N-Palmitoyl ethanolamine

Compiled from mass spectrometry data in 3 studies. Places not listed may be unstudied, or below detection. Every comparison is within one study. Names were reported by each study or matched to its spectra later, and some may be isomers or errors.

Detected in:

- feces (Homo sapiens) | 2 studies
- blood plasma (Mus musculus) | 1 study
- portal vein plasma (Mus musculus) | 1 study
- cecal contents (Mus musculus) | 1 study

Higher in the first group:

- stool of healthy adult volunteers | exclusive enteral nutrition diet vs omnivore diet | 6.8x (n=10)